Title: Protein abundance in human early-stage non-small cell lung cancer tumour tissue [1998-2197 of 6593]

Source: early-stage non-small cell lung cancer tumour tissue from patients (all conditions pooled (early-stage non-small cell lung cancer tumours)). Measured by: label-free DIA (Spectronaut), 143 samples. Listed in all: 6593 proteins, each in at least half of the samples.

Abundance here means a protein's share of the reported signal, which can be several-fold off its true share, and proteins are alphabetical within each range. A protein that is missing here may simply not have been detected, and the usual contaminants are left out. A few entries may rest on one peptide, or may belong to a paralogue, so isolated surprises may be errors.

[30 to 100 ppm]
symbol	protein
A2ML1	Alpha-2-macroglobulin-like protein 1
ABHD12	Lysophosphatidylserine lipase ABHD12
AIDA	Axin interactor, dorsalization-associated protein
AIFM2	Ferroptosis suppressor protein 1
AP3D1	AP-3 complex subunit delta-1
ARHGEF12	Rho guanine nucleotide exchange factor 12
ARL1	ADP-ribosylation factor-like protein 1
ARMT1	Damage-control phosphatase ARMT1
ATP6V1C1	V-type proton ATPase subunit C 1
ATRX	Transcriptional regulator ATRX
ATXN2L	Ataxin-2-like protein
BNIP1	Vesicle transport protein SEC20
C6	Complement component C6
C8B	Complement component C8 beta chain
CADM1	Cell adhesion molecule 1
CASP3	Caspase-3
CCS	Copper chaperone for superoxide dismutase
CD46	Membrane cofactor protein
CDC73	Parafibromin
CEP85	Centrosomal protein of 85 kDa
CHMP2A	Charged multivesicular body protein 2a
CKAP5	Cytoskeleton-associated protein 5
CLGN	Calmegin
CLPB	Mitochondrial disaggregase
CLTA	Clathrin light chain A
COL10A1	Collagen alpha-1(X) chain
COL5A2	Collagen alpha-2(V) chain
COMT	Catechol O-methyltransferase
COX7A2	Cytochrome c oxidase subunit 7A2, mitochondrial
CPSF1	Cleavage and polyadenylation specificity factor subunit 1
CSTF2	Cleavage stimulation factor subunit 2
CSTF3	Cleavage stimulation factor subunit 3
CUL1	Cullin-1
CUL4B	Cullin-4B
DARS2	Aspartate--tRNA ligase, mitochondrial
DAZAP1	DAZ-associated protein 1
DBN1	Drebrin
DCTN4	Dynactin subunit 4
DDX23	Probable ATP-dependent RNA helicase DDX23
DNAJB2	DnaJ homolog subfamily B member 2
DNAJC8	DnaJ homolog subfamily C member 8
DRG1	Developmentally-regulated GTP-binding protein 1
DTD1	D-aminoacyl-tRNA deacylase 1
EARS2	Nondiscriminating glutamyl-tRNA synthetase EARS2, mitochondrial
ECT2	Protein ECT2
EIF2AK2	Interferon-induced, double-stranded RNA-activated protein kinase
EMP3	Epithelial membrane protein 3
ENOX1	Ecto-NOX disulfide-thiol exchanger 1
EPB41	Protein 4.1
EPPK1	Epiplakin
EPS15L1	Epidermal growth factor receptor substrate 15-like 1
ESYT2	Extended synaptotagmin-2
FKBP10	Peptidyl-prolyl cis-trans isomerase FKBP10
FKBP1A	Peptidyl-prolyl cis-trans isomerase FKBP1A
FOXN2	Forkhead box protein N2
GALNT7	N-acetylgalactosaminyltransferase 7
GAPVD1	GTPase-activating protein and VPS9 domain-containing protein 1
GAR1	H/ACA ribonucleoprotein complex subunit 1
GIMAP1	GTPase IMAP family member 1
GLYR1	Cytokine-like nuclear factor N-PAC
GNA13	Guanine nucleotide-binding protein subunit alpha-13
GRK2	Beta-adrenergic receptor kinase 1
GTPBP1	GTP-binding protein 1
HAUS6	HAUS augmin-like complex subunit 6
HERC2	E3 ubiquitin-protein ligase HERC2
HGS	Hepatocyte growth factor-regulated tyrosine kinase substrate
HIP1	Huntingtin-interacting protein 1
HNRNPAB	Heterogeneous nuclear ribonucleoprotein A/B
HNRNPLL	Heterogeneous nuclear ribonucleoprotein L-like
HSPA2	Heat shock-related 70 kDa protein 2
HUWE1	E3 ubiquitin-protein ligase HUWE1
IFI30	Gamma-interferon-inducible lysosomal thiol reductase
IGBP1	Immunoglobulin-binding protein 1
IGHV3-38	Probable non-functional immunoglobulin heavy variable 3-38
IGKV1-5	Immunoglobulin kappa variable 1-5
IKBIP	Inhibitor of nuclear factor kappa-B kinase-interacting protein
INF2	Inverted formin-2
IQGAP2	Ras GTPase-activating-like protein IQGAP2
ISOC2	Isochorismatase domain-containing protein 2
ITGA6	Integrin alpha-6
ITGAV	Integrin alpha-V
LAMA5	Laminin subunit alpha-5
LARP1	La-related protein 1
LIMD2	LIM domain-containing protein 2
LMOD1	Leiomodin-1
LPXN	Leupaxin
LSM12	Protein LSM12
MACROD1	ADP-ribose glycohydrolase MACROD1
MAP1S	Microtubule-associated protein 1S
MARK1	Serine/threonine-protein kinase MARK1
MCCC1	Methylcrotonoyl-CoA carboxylase subunit alpha, mitochondrial
MCCC2	Methylcrotonoyl-CoA carboxylase beta chain, mitochondrial
MCM2	DNA replication licensing factor MCM2
MCM7	DNA replication licensing factor MCM7
MED1	Mediator of RNA polymerase II transcription subunit 1
MRPL15	Large ribosomal subunit protein uL15m
MRPL27	Large ribosomal subunit protein bL27m
MT-ND1	NADH-ubiquinone oxidoreductase chain 1
MXRA5	Matrix-remodeling-associated protein 5
NAPG	Gamma-soluble NSF attachment protein
NCKAP1	Nck-associated protein 1
NCOR1	Nuclear receptor corepressor 1
NDUFB11	NADH dehydrogenase [ubiquinone] 1 beta subcomplex subunit 11, mitochondrial
NDUFC2	NADH dehydrogenase [ubiquinone] 1 subunit C2
NDUFS6	NADH dehydrogenase [ubiquinone] iron-sulfur protein 6, mitochondrial
NDUFV2	NADH dehydrogenase [ubiquinone] flavoprotein 2, mitochondrial
NEK9	Serine/threonine-protein kinase Nek9
NELFB	Negative elongation factor B
NELFCD	Negative elongation factor C/D
NRDC	Nardilysin
NT5C2	Cytosolic purine 5'-nucleotidase
NUP155	Nuclear pore complex protein Nup155
OSTF1	Osteoclast-stimulating factor 1
OTULIN	Ubiquitin thioesterase otulin
PAXX	Protein PAXX
PCBD2	Pterin-4-alpha-carbinolamine dehydratase 2
PDIA5	Protein disulfide-isomerase A5
PDK1	[Pyruvate dehydrogenase (acetyl-transferring)] kinase isozyme 1, mitochondrial
PDS5A	Sister chromatid cohesion protein PDS5 homolog A
PDXDC1	Pyridoxal-dependent decarboxylase domain-containing protein 1
PITPNM2	Membrane-associated phosphatidylinositol transfer protein 2
POLR3F	DNA-directed RNA polymerase III subunit RPC6
PPIH	Peptidyl-prolyl cis-trans isomerase H
PPL	Periplakin
PPM1G	Protein phosphatase 1G
PRG2	Bone marrow proteoglycan
PRMT2	Protein arginine N-methyltransferase 2
PRTN3	Myeloblastin
PTER	N-acetyltaurine hydrolase
PTGES	Prostaglandin E synthase
PTPN11	Tyrosine-protein phosphatase non-receptor type 11
PTRH2	Peptidyl-tRNA hydrolase 2, mitochondrial
PURA	Transcriptional activator protein Pur-alpha
PYM1	Partner of Y14 and mago
QKI	KH domain-containing RNA-binding protein QKI
QSOX1	Sulfhydryl oxidase 1
RAB3C	Ras-related protein Rab-3C
RAB3GAP1	Rab3 GTPase-activating protein catalytic subunit
RABAC1	Prenylated Rab acceptor protein 1
RAVER1	
RBM47	RNA-binding protein 47
RFC4	Replication factor C subunit 4
RHEB	GTP-binding protein Rheb
RPA3	Replication protein A 14 kDa subunit
RPL28	Large ribosomal subunit protein eL28
RPS6KA1	Ribosomal protein S6 kinase alpha-1
RWDD1	RWD domain-containing protein 1
S100A4	Protein S100-A4
SART1	U4/U6.U5 tri-snRNP-associated protein 1
SDCBP	Syntenin-1
SEC23IP	SEC23-interacting protein
SERINC1	Serine incorporator 1
SERPINB5	Serpin B5
SF1	Splicing factor 1
SH3BGRL3	SH3 domain-binding glutamic acid-rich-like protein 3
SHMT1	Serine hydroxymethyltransferase, cytosolic
SHPRH	E3 ubiquitin-protein ligase SHPRH
SLC35B2	Adenosine 3'-phospho 5'-phosphosulfate transporter 1
SMAP2	Stromal membrane-associated protein 2
SMARCC2	SWI/SNF complex subunit SMARCC2
SNRPB2	U2 small nuclear ribonucleoprotein B''
SNX12	Sorting nexin-12
SNX9	Sorting nexin-9
SORBS3	Vinexin
SPNS1	Protein spinster homolog 1
SPTB	Spectrin beta chain, erythrocytic
SRI	Sorcin
SSH3	Protein phosphatase Slingshot homolog 3
SSRP1	FACT complex subunit SSRP1
STAT3	Signal transducer and activator of transcription 3
STK24	Serine/threonine-protein kinase 24
STT3B	Dolichyl-diphosphooligosaccharide--protein glycosyltransferase subunit STT3B
STXBP2	Syntaxin-binding protein 2
SUN1	SUN domain-containing protein 1
SYNM	Synemin
TBXAS1	Thromboxane-A synthase
TCERG1	Transcription elongation regulator 1
TIPRL	TIP41-like protein
TJP1	Tight junction protein 1
TM9SF2	Transmembrane 9 superfamily member 2
TMUB1	Transmembrane and ubiquitin-like domain-containing protein 1
TNFRSF1A	Tumor necrosis factor receptor superfamily member 1A
TPPP3	Tubulin polymerization-promoting protein family member 3
TRADD	Tumor necrosis factor receptor type 1-associated DEATH domain protein
TRAM1	Translocating chain-associated membrane protein 1
TRIM65	E3 ubiquitin-protein ligase TRIM65
UBAP2L	Ubiquitin-associated protein 2-like
UBTD1	Ubiquitin domain-containing protein 1
USP47	Ubiquitin carboxyl-terminal hydrolase 47
USP9X	Ubiquitin carboxyl-terminal hydrolase 9X
VAC14	Protein VAC14 homolog
VASP	Vasodilator-stimulated phosphoprotein
VPS13C	Intermembrane lipid transfer protein VPS13C
VPS45	Vacuolar protein sorting-associated protein 45
VSIG1	V-set and immunoglobulin domain-containing protein 1
VWA2	von Willebrand factor A domain-containing protein 2
WAS	Actin nucleation-promoting factor WAS
WASHC1	WASH complex subunit 1
YEATS4	YEATS domain-containing protein 4
ZNF185	Zinc finger protein 185